# Testis expressed 2 (TEX2), Sus scrofa

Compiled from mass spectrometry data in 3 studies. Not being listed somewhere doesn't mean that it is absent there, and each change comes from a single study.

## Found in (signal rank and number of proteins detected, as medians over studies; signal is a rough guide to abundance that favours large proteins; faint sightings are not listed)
  caudate nucleus; rank 2200 of 5100 (1 study)
  pituitary gland; rank 4400 of 6400 (1 study)
  pancreas; rank 4600 of 6900 (1 study)